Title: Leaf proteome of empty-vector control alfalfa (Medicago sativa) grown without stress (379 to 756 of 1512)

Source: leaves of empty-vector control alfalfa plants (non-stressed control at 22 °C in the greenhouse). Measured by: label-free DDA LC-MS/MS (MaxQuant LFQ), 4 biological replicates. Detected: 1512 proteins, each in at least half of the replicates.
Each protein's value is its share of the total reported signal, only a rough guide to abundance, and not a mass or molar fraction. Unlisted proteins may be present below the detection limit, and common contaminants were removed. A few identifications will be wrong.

379. 11413255 4-hydroxy-3-methylbut-2-en-1-yl diphosphate synthase (ferredoxin), chloroplastic | 0.032%
380. 11434558 protein disulfide-isomerase | 0.032%
381. 11432939 Glyoxylate/succinic semialdehyde reductase | 0.032%
382. 11442635 Mitochondrial substrate carrier | 0.032%
383. 11414670 phosphoglucomutase (alpha-D-glucose-1,6-bisphosphate-dependent) | 0.032%
384. 25499200 Phospholipase A1 | 0.032%
385. 25489954 adenine phosphoribosyltransferase | 0.032%
386. 25487573 Photosystem II biogenesis protein | 0.031%
387. 11437707 Nucleosome/chromatin assembly factor group protein | 0.031%
388. 11436727 peptidylprolyl isomerase | 0.031%
389. 11425147 inorganic diphosphatase | 0.031%
390. 11411933 mannitol dehydrogenase | 0.031%
391. ndhK NADH-quinone oxidoreductase subunit B | 0.03%
392. 11405162 mannose-1-phosphate guanylyltransferase | 0.03%
393. 11406450 Fasciclin-like arabinogalactan protein | 0.03%
394. 11423954 GroES chaperonin | 0.03%
395. 11407595 Eukaryotic translation initiation factor 3 subunit G | 0.03%
396. 25493886 Putative nucleotide-binding alpha-beta plait domain-containing protein | 0.03%
397. MTR_1g069645 Succinate--CoA ligase [ADP-forming] subunit beta, mitochondrial | 0.029%
398. 11429223 Plastid lipid-associated protein | 0.029%
399. 11430287 SKP1-like protein | 0.029%
400. 25490374 Carboxypeptidase | 0.029%
401. 25488760 ADP/ATP translocase | 0.029%
402. 25492154 Dienelactone hydrolase family protein | 0.029%
403. 11435114 Uncharacterized protein | 0.029%
404. 11413900 ATP citrate synthase | 0.029%
405. 11435209 Putative nucleotide-binding alpha-beta plait domain-containing protein | 0.029%
406. 11419833 Transmembrane protein, putative | 0.029%
407. 25494598 mannitol dehydrogenase | 0.029%
408. 25485793 Fungal proteinase A, aspartic proteinase superfamily protein | 0.029%
409. 11417401 Putative photosystem II | 0.028%
410. 25482355 Probable 6-phosphogluconolactonase | 0.028%
411. 11420054 Adenylyl cyclase-associated protein | 0.028%
412. 25482530 1-aminocyclopropane-1-carboxylate oxidase-like protein | 0.028%
413. 25479542 Heat shock protein 81-2 | 0.028%
414. 11411851 3-oxoacyl-[acyl-carrier-protein] synthase I, chloroplastic | 0.028%
415. 11429472 Caffeic acid O-methyltransferase | 0.028%
416. CAD2 Cinnamoyl-CoA reductase CAD2 | 0.028%
417. 11411180 inositol-3-phosphate synthase | 0.028%
418. 25491393 Heat shock 70 kDa protein | 0.028%
419. 11437047 glutathione transferase | 0.028%
420. 11443119 Thylakoid lumenal protein | 0.028%
421. 25488771 F0F1-type ATP synthase, delta subunit | 0.028%
422. 11435279 Phospholipase D | 0.028%
423. 11445486 26S proteasome non-ATPase regulatory subunit 2 homolog | 0.027%
424. 11446851 Pyridoxal 5'-phosphate synthase subunit PDX1 | 0.027%
425. 11443966 Annexin D8 | 0.027%
426. 25483053 NADH dehydrogenase [ubiquinone] 1 alpha subcomplex subunit 13 | 0.027%
427. 11441933 Actin-97 | 0.027%
428. 11406645 Glutamine synthetase | 0.027%
429. 11414537 Elongation factor 1-alpha | 0.027%
430. 11417021 Small ribosomal subunit protein uS5 | 0.027%
431. 25502104 monodehydroascorbate reductase (NADH) | 0.027%
432. 11412877 Complex III subunit II | 0.026%
433. 25496534 Oxidoreductase/transition metal ion-binding protein, putative | 0.026%
434. 25499658 Haloacid dehalogenase-like hydrolase family protein | 0.026%
435. 11417778 GroEL-like chaperone, ATPase | 0.026%
436. 25492484 Pathogenesis-related thaumatin family protein | 0.026%
437. MTR_4g083330 Pyruvate kinase | 0.026%
438. 11425589 Plastocyanin-like domain protein | 0.026%
439. 11441852 ABC-type xenobiotic transporter | 0.026%
440. 11417397 Nascent proteinassociated complex alpha chain | 0.026%
441. 25485157 Small ribosomal subunit protein eS1 | 0.026%
442. 11426372 argininosuccinate synthase | 0.026%
443. MTR_7g088740 4-alpha-glucanotransferase | 0.026%
444. 11410151 Guanine nucleotide-binding protein beta subunit-like protein | 0.026%
445. 11411381 Alpha-soluble NSF attachment protein | 0.026%
446. 11413239 phosphoenolpyruvate carboxylase | 0.026%
447. 25495878 Xyloglucan endotransglucosylase/hydrolase | 0.026%
448. MTR_6g023320 Putative [Ribulose-bisphosphate carboxylase]-lysine N-methyltransferase | 0.025%
449. 11411032 Peroxidase | 0.025%
450. 11429342 Post-illumination chlorophyll fluorescence increase | 0.025%
451. 11406269 Carnitine/acylcarnitine carrier-like protein | 0.025%
452. 11442175 Biotin carboxylase | 0.025%
453. 11429298 NADH dehydrogenase [ubiquinone] flavoprotein 1, mitochondrial | 0.025%
454. MTR_7g118060 60S acidic ribosomal protein | 0.025%
455. 11420132 UDP-glucuronate decarboxylase | 0.025%
456. 11424335 Lipoxygenase | 0.025%
457. 25490202 Gamma carbonic anhydrase-like protein | 0.025%
458. 25498497 NAD(P)-binding rossmann-fold protein | 0.025%
459. 11429739 2-methyl-6-phytylbenzoquinone methyltransferase | 0.025%
460. 25482865 Methylenetetrahydrofolate reductase | 0.025%
461. MTR_5g072480 E1 ubiquitin-activating enzyme | 0.025%
462. 11420447 glutamate-1-semialdehyde 2,1-aminomutase | 0.025%
463. 11432828 Aldo/keto reductase family oxidoreductase | 0.025%
464. 25483453 Thioredoxin reductase | 0.025%
465. MTR_7g006100 Phosphoenolpyruvate phosphomutase | 0.024%
466. 25492551 Adenine nucleotide alpha hydrolase superfamily protein | 0.024%
467. ACPD Acyl-[acyl-carrier-protein] desaturase | 0.024%
468. 25484740 Protoporphyrinogen oxidase | 0.024%
469. 11438455 ATP-dependent Clp protease ATP-binding subunit | 0.024%
470. 11419692 cysteine desulfurase | 0.024%
471. 25499638 Plant/F25P12-18 protein | 0.024%
472. 11423909 RNA helicase | 0.024%
473. 25497038 Phosphoglucan, water dikinase | 0.024%
474. 25489031 Putative transcription factor WD40-like family | 0.024%
475. 25489582 Eukaryotic translation initiation factor 2c, putative | 0.024%
476. 25480072 Ribosomal protein | 0.024%
477. 11433412 Eukaryotic translation initiation factor 3 subunit A | 0.024%
478. 25492333 UDP-glucuronate decarboxylase | 0.024%
479. 11417070 UDP-glucuronate decarboxylase | 0.024%
480. MTR_7g029030 Peroxidase | 0.024%
481. 11425503 UMP-CMP kinase | 0.023%
482. 25495139 Putative nucleotide-binding alpha-beta plait domain-containing protein | 0.023%
483. 11446466 Nascent proteinassociated complex alpha chain | 0.023%
484. 25499341 tryptophan synthase | 0.023%
485. 11415346 NADH dehydrogenase [ubiquinone] 1 beta subcomplex subunit 9 | 0.023%
486. 25502792 Porin/voltage-dependent anion-selective channel protein | 0.023%
487. 11444325 Proteasome subunit alpha type | 0.023%
488. 25501594 chitinase | 0.023%
489. 11419287 Large ribosomal subunit protein uL3c | 0.023%
490. 11431124 Putative Acid phosphatase | 0.023%
491. 11412403 D-cysteine desulfhydrase | 0.023%
492. 11434343 Heat shock 70 kDa protein, mitochondrial | 0.023%
493. 25490237 Putative monodehydroascorbate reductase (NADH) | 0.023%
494. EFTS Elongation factor Ts, mitochondrial | 0.023%
495. 11443023 ubiquitinyl hydrolase 1 | 0.023%
496. 25498987 Putative FMN-binding split barrel | 0.023%
497. 25485594 Protein transporter Sec24-like CEF protein, putative | 0.022%
498. 11407620 Peroxidase | 0.022%
499. 11433227 Large ribosomal subunit protein uL11c | 0.022%
500. 25490031 GTP-binding nuclear protein | 0.022%
501. 11412443 Obg-like ATPase 1 | 0.022%
502. 11443601 Lysine--tRNA ligase | 0.022%
503. 11407419 Carbonic anhydrase | 0.022%
504. 11441480 60S acidic ribosomal protein | 0.022%
505. 11426509 Plastid movement impaired protein | 0.022%
506. 11436358 protein disulfide-isomerase | 0.022%
507. rpl2 Large ribosomal subunit protein uL2cz/uL2cy | 0.022%
508. 11414402 DnaJ-class molecular chaperone | 0.022%
509. 11422713 Alcohol dehydrogenase 1 | 0.022%
510. 25491248 Coatomer subunit beta | 0.022%
511. 25501211 Co-chaperone protein p23 | 0.021%
512. 11437741 Aldehyde dehydrogenase family 7 member A1 | 0.021%
513. 25496290 Peroxidase | 0.021%
514. 11410170 Peroxidase | 0.021%
515. 25490757 DNA sliding clamp PCNA | 0.021%
516. 11443893 Quinone-oxidoreductase-like protein | 0.021%
517. 11419047 Uroporphyrinogen decarboxylase | 0.021%
518. 11420139 magnesium-protoporphyrin IX monomethyl ester (oxidative) cyclase | 0.021%
519. 25496515 NADH-ubiquinone oxidoreductase, putative | 0.021%
520. 11419474 60S ribosomal protein L6 | 0.021%
521. 11443413 Short-chain dehydrogenase/reductase | 0.021%
522. 11430972 Putative NAD(P)-binding domain-containing protein | 0.021%
523. APY1;5 Apyrase-like protein | 0.021%
524. 25493426 6,7-dimethyl-8-ribityllumazine synthase | 0.021%
525. 11441602 Alanine--tRNA ligase | 0.021%
526. 11435067 DEK domain chromatin associated protein | 0.021%
527. 11416624 Pyruvate dehydrogenase E1 component subunit alpha | 0.021%
528. 25488070 Acyl-CoA dehydrogenase family protein | 0.021%
529. 11413262 Oxygen-evolving enhancer protein | 0.02%
530. 11442193 5-methyltetrahydropteroyltriglutamate--homocysteine S-methyltransferase | 0.02%
531. MTR_6g091630 60S ribosomal protein L31B | 0.02%
532. 11440740 Chalcone-flavonone isomerase family protein | 0.02%
533. 11431875 fructokinase | 0.02%
534. MTR_4g080140 Aspartate aminotransferase | 0.02%
535. MTR_0034s0060 UDP-glucose 4,6-dehydratase | 0.02%
536. 25498039 Glutaredoxin | 0.02%
537. 25496371 Alcohol acyltransferase | 0.02%
538. 25483460 tyrosine--tRNA ligase | 0.02%
539. 11419641 Heat shock protein 81-2 | 0.02%
540. 11409239 Long-chain fatty acyl CoA ligase, putative | 0.02%
541. MTR_0002s0650 H(+)-transporting two-sector ATPase | 0.02%
542. 11421452 Late embryogenesis abundant protein | 0.02%
543. 25501232 Thioredoxin M-type protein | 0.02%
544. 11441090 Cysteine synthase | 0.02%
545. MTR_8g099450 Nucleoside diphosphate kinase | 0.02%
546. 11425374 NADH:ubiquinone reductase (non-electrogenic) | 0.02%
547. aTUB Tubulin alpha chain | 0.019%
548. 11422394 Plant invertase/pectin methylesterase inhibitor | 0.019%
549. 11441408 CXE carboxylesterase | 0.019%
550. 11418122 Putative photosystem II | 0.019%
551. MTR_4g090620 3-dehydroquinate dehydratase/shikimate dehydrogenase | 0.019%
552. 11422623 Eukaryotic translation initiation factor 3 subunit I | 0.019%
553. 25488966 Imidazole glycerol phosphate synthase hisHF | 0.019%
554. MTR_7g110660 proline--tRNA ligase | 0.019%
555. 11416083 Carboxypeptidase | 0.019%
556. 25494379 Translation elongation factor EF1B, gamma chain | 0.018%
557. 25499014 Eukaryotic translation initiation factor 3 subunit M | 0.018%
558. 11429778 Xaa-pro aminopeptidase P | 0.018%
559. 11414653 Succinate--CoA ligase [ADP-forming] subunit alpha, mitochondrial | 0.018%
560. 11445084 Polyadenylate-binding protein | 0.018%
561. 11413707 26S proteasome non-ATPase regulatory subunit 4 homolog | 0.018%
562. 11421377 Appr-1-P processing enzyme family protein | 0.018%
563. 11416578 Xaa-Pro aminopeptidase | 0.018%
564. 25487635 Epoxide hydrolase-like protein | 0.018%
565. 11440778 Importin subunit alpha | 0.018%
566. 25500841 Mitogen-activated protein kinase | 0.018%
567. 11420883 dynamin GTPase | 0.018%
568. 11428802 Transmembrane 9 superfamily member | 0.018%
569. 11436401 Ubiquitin-conjugating enzyme E2 | 0.018%
570. CAD1 Cinnamyl alcohol dehydrogenase 1 | 0.018%
571. 11430294 Putative nucleotide-binding alpha-beta plait domain-containing protein | 0.018%
572. 11420057 Putative nucleotide-binding alpha-beta plait domain-containing protein | 0.018%
573. 11411228 NADH-quinone oxidoreductase cyanobacterial subunit N | 0.018%
574. 25484198 NADH-ubiquinone oxidoreductase 39 kDa subunit | 0.018%
575. 25502442 ICE-like protease (Caspase) p20 domain protein | 0.018%
576. 25496287 Putative ribosomal protein S13 | 0.018%
577. 11431420 LRR receptor-like kinase family protein | 0.018%
578. 25495155 50S ribosomal protein L7/L12 | 0.018%
579. 11414871 Tubulin beta chain | 0.018%
580. 25499738 Eukaryotic aspartyl protease family protein | 0.018%
581. 11425902 Pre-mRNA-processing-splicing factor 8 | 0.018%
582. 11407101 ATP citrate synthase | 0.018%
583. 11410750 Mitochondrial Rho GTPase | 0.018%
584. 25495910 Chlorophyll a-b binding protein, chloroplastic | 0.017%
585. 11429184 Casein lytic proteinase B3 | 0.017%
586. 25492872 Sulfite reductase [ferredoxin], chloroplastic | 0.017%
587. 25493239 NAD(P)H dehydrogenase (quinone) | 0.017%
588. 25487932 Beta'-coat protein | 0.017%
589. 25501258 Peptidyl-prolyl cis-trans isomerase | 0.017%
590. 25493128 40S ribosomal protein S6 | 0.017%
591. 25489847 60S ribosomal protein L10-2 | 0.017%
592. 11436930 Phosphomannomutase | 0.017%
593. 11420719 Clathrin heavy chain | 0.017%
594. 25489146 DEK carboxy-terminal domain protein | 0.017%
595. 25500199 NADP-dependent alkenal double bond reductase | 0.017%
596. 11442639 Cytochrome b-c1 complex subunit Rieske, mitochondrial | 0.017%
597. 11414964 Glycine-rich protein | 0.017%
598. 11408983 Transmembrane 9 superfamily member | 0.017%
599. 11407961 Nucleoside diphosphate kinase | 0.017%
600. MTR_5g059390 formate--tetrahydrofolate ligase | 0.017%
601. MTR_3g118390 chitinase | 0.017%
602. 11406536 Protein TIC110 | 0.017%
603. 11424497 Glycosyltransferase | 0.017%
604. MTR_4g006100 NAD(P)H-quinone oxidoreductase subunit H | 0.017%
605. 25484703 Plant/F25P12-18 protein | 0.017%
606. 11405640 threonine--tRNA ligase | 0.017%
607. 11439308 Mg-protoporphyrin IX chelatase | 0.017%
608. 25492711 4-hydroxy-3-methylbut-2-enyl diphosphate reductase | 0.017%
609. 11421373 T-complex protein 1 subunit beta | 0.016%
610. 11420371 Phospholipase D | 0.016%
611. MTR_5g076080 Cystathionine beta-synthase (CBS) family protein | 0.016%
612. 11415757 aspartate-semialdehyde dehydrogenase | 0.016%
613. rps16-1 30S ribosomal S16-like protein | 0.016%
614. 25488952 Perchloric acid soluble translation inhibitor-like protein | 0.016%
615. MTR_3g092580 Pre-mRNA-splicing factor SF2-like protein | 0.016%
616. 25484043 40S ribosomal protein S23-1 | 0.016%
617. 11410244 Importin subunit alpha | 0.016%
618. 11421836 Porin/voltage-dependent anion-selective channel protein | 0.016%
619. 11442192 Lipoxygenase | 0.016%
620. 11406712 Grx4 family monothiol glutaredoxin | 0.016%
621. 11434111 2-carboxy-D-arabinitol-1-phosphatase | 0.016%
622. 11442372 Putative small GTPase superfamily, P-loop containing nucleoside triphosphate hydrolase | 0.016%
623. 11440405 3-oxoacyl-[acyl-carrier-protein] reductase | 0.015%
624. 25485126 Aluminum induced protein with YGL and LRDR motif protein | 0.015%
625. atpH ATP synthase subunit C, plastid | 0.015%
626. 25494454 Glycosyltransferase | 0.015%
627. 11440727 Carboxypeptidase | 0.015%
628. 11426138 Guanosine nucleotide diphosphate dissociation inhibitor | 0.015%
629. 11440516 alanine--glyoxylate transaminase | 0.015%
630. MTR_4g071130 Coatomer subunit alpha | 0.015%
631. 11411585 Aldo/keto reductase family oxidoreductase | 0.015%
632. 11427296 aspartate--tRNA ligase | 0.015%
633. 11414263 Papain family cysteine protease | 0.015%
634. MTR_8g015660 Ubiquitin carboxyl-terminal hydrolase | 0.015%
635. MTR_4g134910 Cysteine sulfinate desulfinase/cysteine desulfurase and-related enzyme, putative | 0.015%
636. 25489885 Patellin-3 protein | 0.015%
637. MTR_2g005610 Eukaryotic translation initiation factor 3 subunit C | 0.015%
638. 11439530 ATP-dependent Clp protease | 0.015%
639. 11417023 Dynamin-like protein 1E | 0.015%
640. 25489620 Heat shock 70 kDa protein | 0.015%
641. 25502591 Receptor-like serine/threonine-protein kinase | 0.015%
642. 25499089 Elongation factor Tu | 0.015%
643. 11442479 Serine hydroxymethyltransferase | 0.015%
644. 25501741 60S ribosomal protein L17A | 0.014%
645. 25492706 NAD-dependent epimerase/dehydratase family protein | 0.014%
646. 25489412 Acetyl-CoA carboxylase | 0.014%
647. 11412498 Alpha-L-arabinofuranosidase/beta-D-xylosidase | 0.014%
648. 25490877 Peptidyl-prolyl cis-trans isomerase | 0.014%
649. 25499641 Eukaryotic translation initiation factor 3 subunit D | 0.014%
650. 11436630 60S acidic ribosomal protein P0 | 0.014%
651. 11427779 14-3-like protein GF14 | 0.014%
652. 25502051 GMP synthase [glutamine-hydrolyzing] | 0.014%
653. 25501633 inorganic diphosphatase | 0.014%
654. 11408072 Gamma carbonic anhydrase-like protein | 0.014%
655. MTR_1g095660 26S proteasome regulatory complex protein | 0.014%
656. 11432258 Histone H2A | 0.014%
657. 11440429 Adenylosuccinate synthetase, chloroplastic | 0.014%
658. 11442919 Heat shock 70 kDa protein | 0.014%
659. 11434035 Drug resistance transporter-like ABC domain protein | 0.014%
660. 11441252 Acyl-CoA thioesterase | 0.014%
661. aoc allene-oxide cyclase | 0.014%
662. 11435133 DNA-damage-repair/toleration protein DRT102, putative | 0.014%
663. 25491727 Probable quinone oxidoreductase | 0.014%
664. 25479425 Carboxypeptidase | 0.014%
665. MTR_6g060570 phosphopyruvate hydratase | 0.014%
666. 11430390 Malate dehydrogenase | 0.014%
667. 25494386 Outer envelope pore protein | 0.014%
668. 25500268 40S ribosomal protein S8 | 0.014%
669. 25484886 Pyruvate kinase | 0.014%
670. MTR_4g099470 RAB GTPase-like protein A2D | 0.014%
671. 11445818 Xylose isomerase | 0.014%
672. 11433504 NAD(P)-binding rossmann-fold protein | 0.014%
673. MTR_3g095490 carbamoyl-phosphate synthase (glutamine-hydrolyzing) | 0.014%
674. 11434231 Aspartic proteinase nepenthesin-like protein | 0.013%
675. MTR_1g083340 Translationally-controlled tumor protein homolog | 0.013%
676. 25502534 phosphoenolpyruvate carboxylase | 0.013%
677. MTR_3g014290 Aspartic proteinase nepenthesin-like protein | 0.013%
678. 25484476 2-methyl-6-phytylbenzoquinone methyltransferase | 0.013%
679. 11444997 S-adenosylmethionine synthase | 0.013%
680. 11418051 Carbamoyl phosphate synthase arginine-specific large chain, chloroplastic | 0.013%
681. MTR_8g092630 Cinnamyl alcohol dehydrogenase-like protein | 0.013%
682. 25486536 20 kDa chaperonin, chloroplastic | 0.013%
683. SEO-F3 Putative sieve element occlusion | 0.013%
684. 11445926 Pectinesterase | 0.013%
685. 25493475 Putative aminoacyltransferase, E1 ubiquitin-activating enzyme | 0.013%
686. 11406603 Serine/threonine-protein phosphatase | 0.013%
687. 25493594 ATP-dependent Clp protease proteolytic subunit | 0.013%
688. 11426313 Asparagine synthetase [glutamine-hydrolyzing] | 0.013%
689. 11445499 Ferredoxin reductase-like NAD(P) binding domain protein | 0.013%
690. 11408229 Glutamyl-tRNA(Gln) amidotransferase subunit B, chloroplastic/mitochondrial | 0.013%
691. ndhJ NADH-quinone oxidoreductase subunit C | 0.013%
692. 11406653 RNA recognition motif | 0.013%
693. 11426347 Monocopper oxidase SKS1-like protein | 0.013%
694. 11427581 Elongation factor Ts, mitochondrial | 0.013%
695. 25496859 Protein phosphatase PP2A regulatory subunit A | 0.013%
696. 25490816 Putative thylakoid soluble phosphoprotein TSP9 | 0.013%
697. 11419187 Polyadenylate-binding protein | 0.013%
698. 11436266 PGR5-like protein 1A | 0.013%
699. 11408702 RAB GTPase-like protein A1D | 0.013%
700. 25495301 Putative peptidase Do | 0.013%
701. MTR_4g071190 Uncharacterized protein | 0.013%
702. 11426406 Protein disulfide-isomerase | 0.013%
703. 25499585 Flavin-containing monooxygenase | 0.013%
704. 11433745 Fe-S cluster assembly factor HCF101, chloroplastic | 0.013%
705. 11421594 Putative glycosyl transferase, family 8, nucleotide-diphospho-sugar transferase | 0.013%
706. 25491591 NAD(P)-binding rossmann-fold protein | 0.013%
707. 11407588 26S proteasome non-ATPase regulatory subunit 1 homolog | 0.012%
708. MTR_4g074950 Enoyl-acyl-carrier reductase | 0.012%
709. 11408017 Eukaryotic aspartyl protease family protein | 0.012%
710. 11436484 Proteasome subunit beta | 0.012%
711. 11406792 30S ribosomal protein S13 | 0.012%
712. 25489534 Putative Rhodanese-like domain-containing protein | 0.012%
713. 25492007 Protein transporter Sec31 | 0.012%
714. 11432032 DnaJ protein ERDJ3B | 0.012%
715. atpE ATP synthase CF1 epsilon subunit | 0.012%
716. petB Cytochrome b6 | 0.012%
717. 11406522 glucose-6-phosphate 1-epimerase | 0.012%
718. 25489579 Enhanced disease susceptibility protein | 0.012%
719. 11433937 Eukaryotic translation initiation factor 3 subunit | 0.012%
720. 11413023 CCT-theta | 0.012%
721. 11425223 S-(hydroxymethyl)glutathione dehydrogenase | 0.012%
722. 11437833 At4g15545-like C-terminal domain-containing protein | 0.012%
723. 11427109 Glutathione peroxidase | 0.012%
724. MTR_4g024940 arginase | 0.012%
725. 11416415 LL-diaminopimelate aminotransferase | 0.012%
726. 11419764 Elongation factor 1, gamma chain; Glutathione S-transferase, C-terminal; Thioredoxin-like fold | 0.012%
727. 25502197 Dynamin-like protein 1E | 0.012%
728. 11443832 Aldo/keto reductase | 0.012%
729. 11415635 Peroxidase | 0.012%
730. 11431046 Leucine aminopeptidase | 0.012%
731. 25490769 Alpha-1,4 glucan phosphorylase | 0.012%
732. 11436555 Bacterial long-chain fatty acid CoA synthetase | 0.012%
733. 11420656 N-acyl-aliphatic-L-amino acid amidohydrolase | 0.012%
734. 11418675 50S ribosomal protein L35 | 0.012%
735. 11436310 Putative transcription factor WD40-like family | 0.012%
736. 25490115 ER membrane protein complex subunit 1 | 0.012%
737. 25487043 Glutathione S-transferase | 0.011%
738. 25482867 BolA family transcriptional regulator | 0.011%
739. MTR_1g085070 Pectin acetylesterase | 0.011%
740. 11413931 Coatomer subunit gamma | 0.011%
741. MTR_0288s0040 Alpha-1,4 glucan phosphorylase | 0.011%
742. 11420682 Malic enzyme | 0.011%
743. 11408903 NAD(P)H dehydrogenase | 0.011%
744. 11416731 Lactoylglutathione lyase | 0.011%
745. 11416218 Pathogenesis-related protein bet V I family protein | 0.011%
746. 11409872 Proteasome subunit alpha type | 0.011%
747. 25499344 Putative triose-phosphate isomerase | 0.011%
748. 11439565 Polyadenylate-binding protein RBP47C | 0.011%
749. 25497351 Argonaute protein 1A | 0.011%
750. 11435919 NADH-cytochrome b5 reductase | 0.011%
751. 11427371 Phospho-2-dehydro-3-deoxyheptonate aldolase | 0.011%
752. 25496879 Aspartic protease in GUARD CELL-like protein | 0.011%
753. 11433621 Pulmonary surfactant-associated protein B | 0.011%
754. 11435762 2Fe-2S ferredoxin-like protein | 0.011%
755. 11410508 V-type proton ATPase subunit | 0.011%
756. 11412053 aminobutyraldehyde dehydrogenase | 0.011%